Title: HOXC13 Homeobox protein Hox-C13 in Homo sapiens [P31276]

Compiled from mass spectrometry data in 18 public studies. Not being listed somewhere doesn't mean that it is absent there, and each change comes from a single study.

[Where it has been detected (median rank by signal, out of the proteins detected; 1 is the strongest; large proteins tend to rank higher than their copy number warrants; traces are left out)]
PANC-1 cells — rank 5200 of 8600 (1 study)
HaCaT cells — rank 5700 of 9000 (2 studies, 5300 to 6100)
HEK293 cells — rank 5300 of 7900 (2 studies, 4700 to 6000)
T-REx-293 cells — rank 6100 of 8900 (1 study)

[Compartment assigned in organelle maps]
nucleoplasm — HEK293 cells
nucleus, including nucleolus — MCF7 cells
nucleus — HEK293 cells

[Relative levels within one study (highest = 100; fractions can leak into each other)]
LCC2 cells 100, HCC1954 cells 79, SK-BR-3 cells 63, MCF7 cells 48, down to BT-549 cells 41

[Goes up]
chronic heat stress 39 °C for 1 day vs 37 °C, wild type, in human HEK293T cells: 2.1× (n=3)
chronic heat stress 39 °C for 4 days vs 37 °C, wild type, in human HEK293T cells: 1.8× (n=3)
long-term estrogen-deprived (LTED) vs parental, both serum-starved and unstimulated, in human MCF7 breast cancer cells: quantified only in LTED 0 min (n=3)
tamoxifen-resistant (TAMR) vs parental, both serum-starved and unstimulated, in human MCF7 breast cancer cells: quantified only in TAMR 0 min (n=3)
long-term estrogen-deprived (LTED) cells in their own estrogen-free medium vs parental cells in normal medium, in human MCF7 breast cancer cells: quantified only in LTED (n=3)
tamoxifen-resistant (TAMR) cells with 4-hydroxytamoxifen vs parental cells in normal medium, in human MCF7 breast cancer cells: quantified only in TAMR (n=3)
RMC-7977 (24 h) vs DMSO, in human PANC-1 pancreatic cancer cells: 1.5× (n=3)
RMC-7977 (168 h) vs DMSO, in human PANC-1 pancreatic cancer cells: 2× (n=3)
temozolomide for 6 days vs untreated, in human U251 glioblastoma cells under continuous temozolomide treatment: 2.3× (n=5)
temozolomide for 10 days vs untreated, in human U251 glioblastoma cells under continuous temozolomide treatment: 2.1× (n=5)

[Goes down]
COX6B1 knockout vs wild type, in human HEK293 cells: 1.8× (n=3)
ATP5F1B knockout vs wild type, in human HEK293 cells: 2× (n=3)
hypoxia (1% O2, 1 week) vs normoxia (21% O2), in human HEK293 wild-type cells: 2.3× (n=3)
STARD7 shRNA knockdown vs control shRNA, in human MCF7 breast cancer cells: 1.7× (n=3)
PRLX-93936 (500 nM, 10 h) vs DMSO, in human PANC-1 pancreatic cancer cells: 2.2× (n=3)
10-fold excess cysteine vs complete medium (24 h), in human SKBR3 cells: 2.4× (n=3)

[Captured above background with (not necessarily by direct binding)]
N-terminal BirA-PAX3-FOXO1 proximity labelling vs BirA alone, in streptavidin pull-downs of biotinylated proteins from human HEK293T cells: quantified only in N-BirA PAX3-FOXO1 (n=4)
C-terminal BirA-PAX3-FOXO1 proximity labelling vs BirA alone, in streptavidin pull-downs of biotinylated proteins from human HEK293T cells: quantified only in C-BirA PAX3-FOXO1 (n=4)
myc-BirA*-TLE1 proximity labelling vs myc-BirA* alone, in streptavidin pull-downs from human U2OS cells expressing myc-BirA* constructs: quantified only in TLE1 bait (n=2)

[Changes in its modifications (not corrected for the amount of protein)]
S234 phosphorylation (P31276): 10% serum (10 min) vs untreated, in human HaCaT cells: 14× higher (n=4)